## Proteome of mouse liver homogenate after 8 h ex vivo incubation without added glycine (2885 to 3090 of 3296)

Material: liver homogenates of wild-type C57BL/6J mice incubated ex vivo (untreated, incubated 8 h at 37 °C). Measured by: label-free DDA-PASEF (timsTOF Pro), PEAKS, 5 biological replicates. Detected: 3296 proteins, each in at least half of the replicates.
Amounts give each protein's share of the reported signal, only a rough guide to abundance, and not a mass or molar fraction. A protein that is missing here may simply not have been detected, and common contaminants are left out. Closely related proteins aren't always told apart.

Exoc7 (Exocyst complex component 7) [O35250]: 9.1 ppm; Nek9 (Serine/threonine-protein kinase Nek9) [Q8K1R7]: 9.1 ppm; Bcam (Basal cell adhesion molecule) [Q9R069]: 9 ppm; Sri (Sorcin) [Q6P069]: 9 ppm; Elovl5 (Very long chain fatty acid elongase 5) [Q8BHI7]: 9 ppm; Safb (Scaffold attachment factor B1) [D3YXK2]: 9 ppm; Ttc39b (Tetratricopeptide repeat protein 39B) [Q8BYY4]: 9 ppm; Il6st (Interleukin-6 receptor subunit beta) [Q00560]: 9 ppm; Nubpl (Iron-sulfur cluster transfer protein NUBPL) [Q9CWD8]: 8.9 ppm.
Exosc6 (Exosome complex component MTR3) [Q8BTW3]: 8.9 ppm; Larp4b (La-related protein 4B) [Q6A0A2]: 8.9 ppm; Vrk1 (Serine/threonine-protein kinase VRK1) [Q80X41]: 8.9 ppm; Tbc1d8b (TBC1 domain family member 8B) [A3KGB4]: 8.8 ppm; Mrpl45 (Large ribosomal subunit protein mL45) [Q9D0Q7]: 8.8 ppm; Q9D937 (Uncharacterized protein C11orf98 homolog): 8.8 ppm; Cbr3 (Carbonyl reductase [NADPH] 3) [Q8K354]: 8.8 ppm; Pnn (Pinin) [O35691]: 8.8 ppm; Mib1 (E3 ubiquitin-protein ligase MIB1) [Q80SY4]: 8.8 ppm.
Oga (Protein O-GlcNAcase) [Q9EQQ9]: 8.7 ppm; Atpaf2 (ATP synthase mitochondrial F1 complex assembly factor 2) [Q91YY4]: 8.7 ppm; Arhgap42 (Rho GTPase-activating protein 42) [B2RQE8]: 8.7 ppm; Epm2aip1 (EPM2A-interacting protein 1) [Q8VEH5]: 8.7 ppm; Pfkm (ATP-dependent 6-phosphofructokinase, muscle type) [P47857]: 8.7 ppm; Zcchc8 (Zinc finger CCHC domain-containing protein 8) [Q9CYA6]: 8.7 ppm; Erbin (Erbin) [Q80TH2]: 8.7 ppm; Rps15 (Small ribosomal subunit protein uS19) [P62843]: 8.7 ppm; Orm1 (Alpha-1-acid glycoprotein 1) [Q60590]: 8.6 ppm.
Gtpbp1 (GTP-binding protein 1) [O08582]: 8.6 ppm; Prkacb (cAMP-dependent protein kinase catalytic subunit beta) [P68181]: 8.6 ppm; F2 (Prothrombin) [P19221]: 8.5 ppm; Gigyf2 (GRB10-interacting GYF protein 2) [Q6Y7W8]: 8.5 ppm; Leo1 (RNA polymerase-associated protein LEO1) [Q5XJE5]: 8.5 ppm; Itga5 (Integrin alpha-5) [P11688]: 8.5 ppm; Unc45a (Protein unc-45 homolog A) [Q99KD5]: 8.5 ppm; Rpap3 (RNA polymerase II-associated protein 3) [Q9D706]: 8.5 ppm; Hars2 (Histidine--tRNA ligase, mitochondrial) [Q99KK9]: 8.5 ppm.
Ogt (UDP-N-acetylglucosamine--peptide N-acetylglucosaminyltransferase 110 kDa subunit) [Q8CGY8]: 8.5 ppm; Rac1 (Ras-related C3 botulinum toxin substrate 1) [P63001]: 8.4 ppm; Ripk1 (Receptor-interacting serine/threonine-protein kinase 1) [Q60855]: 8.4 ppm; Ubap2 (Ubiquitin-associated protein 2) [Q91VX2]: 8.4 ppm; Eif2b1 (Translation initiation factor eIF2B subunit alpha) [Q99LC8]: 8.4 ppm; Arhgap1 (Rho GTPase-activating protein 1) [Q5FWK3]: 8.4 ppm; Mapk14 (Mitogen-activated protein kinase 14) [P47811]: 8.4 ppm; Angptl3 (Angiopoietin-related protein 3) [Q9R182]: 8.4 ppm; Ppp1r12a (Protein phosphatase 1 regulatory subunit 12A) [Q9DBR7]: 8.4 ppm.
Zng1 (Zinc-regulated GTPase metalloprotein activator 1) [Q8VEH6]: 8.3 ppm; Ogn (Mimecan) [Q62000]: 8.3 ppm; Igfbp7 (Insulin-like growth factor-binding protein 7) [Q61581]: 8.3 ppm; Ppil1 (Peptidyl-prolyl cis-trans isomerase-like 1) [Q9D0W5]: 8.3 ppm; Nudt14 (Uridine diphosphate glucose pyrophosphatase NUDT14) [Q9D142]: 8.3 ppm; Ring1 (E3 ubiquitin-protein ligase RING1) [O35730]: 8.3 ppm; Atxn3 (Ataxin-3) [Q9CVD2]: 8.3 ppm; Rint1 (RAD50-interacting protein 1) [Q8BZ36]: 8.2 ppm; Ehd4 (EH domain-containing protein 4) [Q9EQP2]: 8.2 ppm.
Parn (Poly(A)-specific ribonuclease PARN) [Q8VDG3]: 8.2 ppm; Wdr13 (WD repeat-containing protein 13) [Q91V09]: 8.2 ppm; Celf1 (CUGBP Elav-like family member 1) [P28659]: 8.2 ppm; Exoc1 (Exocyst complex component 1) [Q8R3S6]: 8.2 ppm; Sult2a1 (Sulfotransferase 2A1) [P52843]: 8.1 ppm; Mad1l1 (Mitotic spindle assembly checkpoint protein MAD1) [Q9WTX8]: 8.1 ppm; Tmlhe (Trimethyllysine dioxygenase, mitochondrial) [Q91ZE0]: 8.1 ppm; Nt5e (5'-nucleotidase) [Q61503]: 8.1 ppm; Cyp17a1 (Steroid 17-alpha-hydroxylase/17,20 lyase) [P27786]: 8.1 ppm.
Trim14 (Tripartite motif-containing protein 14) [Q8BVW3]: 8.1 ppm; Mrpl14 (Large ribosomal subunit protein uL14m) [Q9D1I6]: 8.1 ppm; Strn3 (Striatin-3) [Q9ERG2]: 8.1 ppm; Polr1c (DNA-directed RNA polymerases I and III subunit RPAC1) [P52432]: 8 ppm; Ddx3x (ATP-dependent RNA helicase DDX3X) [Q62167]: 8 ppm; Stam2 (Signal transducing adapter molecule 2) [O88811]: 8 ppm; Lsp1 (Lymphocyte-specific protein 1) [P19973]: 8 ppm; Ryr2 (Ryanodine receptor 2) [E9Q401]: 8 ppm; Kif1c (Kinesin-like protein KIF1C) [O35071]: 8 ppm.
Rapgef4 (Rap guanine nucleotide exchange factor 4) [Q9EQZ6]: 8 ppm; Pde12 (2',5'-phosphodiesterase 12) [Q3TIU4]: 7.9 ppm; Armc10 (Armadillo repeat-containing protein 10) [Q9D0L7]: 7.9 ppm; Eif4e3 (Eukaryotic translation initiation factor 4E type 3) [Q9DBB5]: 7.9 ppm; Tfr2 (Transferrin receptor protein 2) [Q9JKX3]: 7.9 ppm; Snrpb2 (U2 small nuclear ribonucleoprotein B'') [Q9CQI7]: 7.9 ppm; Numb (Protein numb homolog) [Q9QZS3]: 7.9 ppm; Efr3a (Protein EFR3 homolog A) [Q8BG67]: 7.8 ppm; Abi3 (ABI gene family member 3) [Q8BYZ1]: 7.8 ppm.
Ikbkg (NF-kappa-B essential modulator) [O88522]: 7.8 ppm; Dap (Death-associated protein 1) [Q91XC8]: 7.8 ppm; Septin6 (Septin-6) [Q9R1T4]: 7.8 ppm; Kdsr (3-ketodihydrosphingosine reductase) [Q6GV12]: 7.8 ppm; Klhdc4 (Kelch domain-containing protein 4) [Q921I2]: 7.8 ppm; Pip4k2a (Phosphatidylinositol 5-phosphate 4-kinase type-2 alpha) [O70172]: 7.8 ppm; Pip4k2b (Phosphatidylinositol 5-phosphate 4-kinase type-2 beta) [Q80XI4]: 7.8 ppm; Oxct1 (Succinyl-CoA:3-ketoacid coenzyme A transferase 1, mitochondrial) [Q9D0K2]: 7.8 ppm; Mblac2 (Acyl-coenzyme A thioesterase MBLAC2) [Q8BL86]: 7.7 ppm.
Ykt6 (Synaptobrevin homolog YKT6) [Q9CQW1]: 7.7 ppm; Smpdl3a (Cyclic GMP-AMP phosphodiesterase SMPDL3A) [P70158]: 7.7 ppm; Src (Proto-oncogene tyrosine-protein kinase Src) [P05480]: 7.6 ppm; Mrps21 (Small ribosomal subunit protein bS21m) [P58059]: 7.6 ppm; Cnot3 (CCR4-NOT transcription complex subunit 3) [Q8K0V4]: 7.6 ppm; Eipr1 (EARP and GARP complex-interacting protein 1) [Q8K0G5]: 7.6 ppm; Pald1 (Paladin) [P70261]: 7.6 ppm; Agps (Alkyldihydroxyacetonephosphate synthase, peroxisomal) [Q8C0I1]: 7.6 ppm; Uck1 (Uridine-cytidine kinase 1) [P52623]: 7.5 ppm.
Cert1 (Ceramide transfer protein) [Q9EQG9]: 7.5 ppm; Fhip2a (FHF complex subunit HOOK interacting protein 2A) [Q8CDM8]: 7.5 ppm; Abhd3 (Phospholipase ABHD3) [Q91ZH7]: 7.5 ppm; Lzic (Protein LZIC) [Q8K3C3]: 7.5 ppm; Dusp8 (Dual specificity protein phosphatase 8) [O09112]: 7.5 ppm; Bag1 (BAG family molecular chaperone regulator 1) [Q60739]: 7.5 ppm; Pelo (Protein pelota homolog) [Q80X73]: 7.5 ppm; Aspa (Aspartoacylase) [Q8R3P0]: 7.5 ppm; Vps53 (Vacuolar protein sorting-associated protein 53 homolog) [Q8CCB4]: 7.5 ppm.
Rin3 (Ras and Rab interactor 3) [P59729]: 7.5 ppm; Oxnad1 (Oxidoreductase NAD-binding domain-containing protein 1) [Q8VE38]: 7.5 ppm; Psip1 (PC4 and SFRS1-interacting protein) [Q99JF8]: 7.5 ppm; Polr2c (DNA-directed RNA polymerase II subunit RPB3) [P97760]: 7.5 ppm; Wwp1 (NEDD4-like E3 ubiquitin-protein ligase WWP1) [Q8BZZ3]: 7.5 ppm; Ccdc134 (Coiled-coil domain-containing protein 134) [Q8C7V8]: 7.4 ppm; Mtfr1l (Mitochondrial fission regulator 1-like) [Q9CWE0]: 7.4 ppm; Pak1ip1 (p21-activated protein kinase-interacting protein 1) [Q9DCE5]: 7.4 ppm; Sgta (Small glutamine-rich tetratricopeptide repeat-containing protein alpha) [Q8BJU0]: 7.4 ppm.
Smarcd2 (SWI/SNF-related matrix-associated actin-dependent regulator of chromatin subfamily D member 2) [Q99JR8]: 7.4 ppm; Pdcd5 (Programmed cell death protein 5) [P56812]: 7.4 ppm; Erc2 (ERC protein 2) [Q6PH08]: 7.4 ppm; Mme (Neprilysin) [Q61391]: 7.4 ppm; Serpina3g (Serine protease inhibitor A3G) [Q5I2A0]: 7.4 ppm; Ppp4r1 (Serine/threonine-protein phosphatase 4 regulatory subunit 1) [Q8K2V1]: 7.3 ppm; Mtres1 (Mitochondrial transcription rescue factor 1) [Q9CQF4]: 7.3 ppm; Ptgs1 (Prostaglandin G/H synthase 1) [P22437]: 7.3 ppm; Prkar1b (cAMP-dependent protein kinase type I-beta regulatory subunit) [P12849]: 7.3 ppm.
Larp4 (La-related protein 4) [Q8BWW4]: 7.3 ppm; Vav2 (Guanine nucleotide exchange factor VAV2) [Q60992]: 7.3 ppm; Slc25a45 (Solute carrier family 25 member 45) [Q8CFJ7]: 7.3 ppm; Gimd1 (GTPase IMAP family member GIMD1) [E9PW74]: 7.3 ppm; Cwf19l1 (CWF19-like protein 1) [Q8CI33]: 7.3 ppm; Dnmbp (Dynamin-binding protein) [Q6TXD4]: 7.2 ppm; Fkbp11 (Peptidyl-prolyl cis-trans isomerase FKBP11) [Q9D1M7]: 7.2 ppm; A1bg (Alpha-1B-glycoprotein) [Q19LI2]: 7.2 ppm; Ifi211 (Interferon-activable protein 211) [P0DOV1]: 7.2 ppm.
Exosc9 (Exosome complex component RRP45) [Q9JHI7]: 7.2 ppm; Rxra (Retinoic acid receptor RXR-alpha) [P28700]: 7.2 ppm; Ifih1 (Interferon-induced helicase C domain-containing protein 1) [Q8R5F7]: 7.2 ppm; Vnn1 (Pantetheinase) [Q9Z0K8]: 7.2 ppm; Gtf3c1 (General transcription factor 3C polypeptide 1) [Q8K284]: 7.1 ppm; Ylpm1 (YLP motif-containing protein 1) [Q9R0I7]: 7.1 ppm; Hdac2 (Histone deacetylase 2) [P70288]: 7.1 ppm; Spg21 (Maspardin) [Q9CQC8]: 7.1 ppm; Ctif (CBP80/20-dependent translation initiation factor) [Q6PEE2]: 7.1 ppm.
Mios (GATOR2 complex protein MIOS) [Q8VE19]: 7.1 ppm; Hif1an (Hypoxia-inducible factor 1-alpha inhibitor) [Q8BLR9]: 7.1 ppm; Map2k3 (Dual specificity mitogen-activated protein kinase kinase 3) [O09110]: 7 ppm; Cyp1a1 (Cytochrome P450 1A1) [P00184]: 7 ppm; Golga2 (Golgin subfamily A member 2) [Q921M4]: 7 ppm; Elp3 (Elongator complex protein 3) [Q9CZX0]: 7 ppm; Rab17 (Ras-related protein Rab-17) [P35292]: 7 ppm; C5 (Complement C5) [P06684]: 7 ppm; Emc9 (ER membrane protein complex subunit 9) [Q9DB76]: 6.9 ppm.
Nfkb2 (Nuclear factor NF-kappa-B p100 subunit) [Q9WTK5]: 6.9 ppm; Hook1 (Protein Hook homolog 1) [Q8BIL5]: 6.8 ppm; Pigs (GPI-anchor transamidase component PIGS) [Q6PD26]: 6.8 ppm; Ugt3a1 (UDP-glucuronosyltransferase 3A1) [Q3UP75]: 6.8 ppm; Magi3 (Membrane-associated guanylate kinase, WW and PDZ domain-containing protein 3) [Q9EQJ9]: 6.8 ppm; Lmf1 (Lipase maturation factor 1) [Q3U3R4]: 6.8 ppm; Arrb2 (Beta-arrestin-2) [Q91YI4]: 6.8 ppm; Bccip (BRCA2 and CDKN1A-interacting protein) [Q9CWI3]: 6.8 ppm; Ergic2 (Endoplasmic reticulum-Golgi intermediate compartment protein 2) [Q9CR89]: 6.8 ppm.
Cc2d1b (Coiled-coil and C2 domain-containing protein 1B) [Q8BRN9]: 6.7 ppm; Ppp1r14a (Protein phosphatase 1 regulatory subunit 14A) [Q91VC7]: 6.7 ppm; Exoc3 (Exocyst complex component 3) [Q6KAR6]: 6.7 ppm; Trip12 (E3 ubiquitin-protein ligase TRIP12) [G5E870]: 6.7 ppm; Plekha6 (Pleckstrin homology domain-containing family A member 6) [Q7TQG1]: 6.7 ppm; Vps11 (Vacuolar protein sorting-associated protein 11 homolog) [Q91W86]: 6.7 ppm; Lmbrd2 (G-protein coupled receptor-associated protein LMBRD2) [Q8C561]: 6.7 ppm; Rnf20 (E3 ubiquitin-protein ligase BRE1A) [Q5DTM8]: 6.7 ppm; Nipbl (Nipped-B-like protein) [Q6KCD5]: 6.7 ppm.
Zhx3 (Zinc fingers and homeoboxes protein 3) [Q8C0Q2]: 6.6 ppm; Ahcyl2 (Putative adenosylhomocysteinase 3) [Q68FL4]: 6.6 ppm; Nup98 (Nuclear pore complex protein Nup98-Nup96) [Q6PFD9]: 6.6 ppm; Usp24 (Ubiquitin carboxyl-terminal hydrolase 24) [B1AY13]: 6.6 ppm; Serpina3m (Serine protease inhibitor A3M) [Q03734]: 6.6 ppm; Tom1l2 (TOM1-like protein 2) [Q5SRX1]: 6.6 ppm; Lclat1 (Lysocardiolipin acyltransferase 1) [Q3UN02]: 6.6 ppm; Gatad2b (Transcriptional repressor p66-beta) [Q8VHR5]: 6.5 ppm; Gnl1 (Guanine nucleotide-binding protein-like 1) [P36916]: 6.5 ppm.
Hspa2 (Heat shock-related 70 kDa protein 2) [P17156]: 6.5 ppm; Sqstm1 (Sequestosome-1) [Q64337]: 6.5 ppm; Snx7 (Sorting nexin-7) [Q9CY18]: 6.5 ppm; Rpl28 (Large ribosomal subunit protein eL28) [P41105]: 6.5 ppm; Anp32e (Acidic leucine-rich nuclear phosphoprotein 32 family member E) [P97822]: 6.5 ppm; Nup50 (Nuclear pore complex protein Nup50) [Q9JIH2]: 6.5 ppm; Myo1e (Unconventional myosin-Ie) [E9Q634]: 6.5 ppm; Rbm4 (RNA-binding protein 4) [Q8C7Q4]: 6.4 ppm; Uba1y (Ubiquitin-like modifier-activating enzyme 1 Y) [P31254]: 6.4 ppm.
Phka1 (Phosphorylase b kinase regulatory subunit alpha, skeletal muscle isoform) [P18826]: 6.4 ppm; Patj (InaD-like protein) [Q63ZW7]: 6.4 ppm; Amy1 (Alpha-amylase 1) [P00687]: 6.4 ppm; Ppp2r1b (Serine/threonine-protein phosphatase 2A 65 kDa regulatory subunit A beta isoform) [Q7TNP2]: 6.4 ppm; Wdr3 (WD repeat-containing protein 3) [Q8BHB4]: 6.3 ppm; Mcm3 (DNA replication licensing factor MCM3) [P25206]: 6.3 ppm; Asah2 (Neutral ceramidase) [Q9JHE3]: 6.3 ppm; Mlst8 (Target of rapamycin complex subunit LST8) [Q9DCJ1]: 6.3 ppm; Shroom1 (Protein Shroom1) [Q5SX79]: 6.3 ppm.
Cpeb2 (Cytoplasmic polyadenylation element-binding protein 2) [Q812E0]: 6.3 ppm; Cpsf2 (Cleavage and polyadenylation specificity factor subunit 2) [O35218]: 6.3 ppm; Rrp12 (RRP12-like protein) [Q6P5B0]: 6.3 ppm; Banf1 (Barrier-to-autointegration factor) [O54962]: 6.2 ppm; Bag6 (Large proline-rich protein BAG6) [Q9Z1R2]: 6.2 ppm; Fntb (Protein farnesyltransferase subunit beta) [Q8K2I1]: 6.2 ppm; Bltp3b (Bridge-like lipid transfer protein family member 3B) [A2RSJ4]: 6.2 ppm; Usp33 (Ubiquitin carboxyl-terminal hydrolase 33) [Q8R5K2]: 6.2 ppm.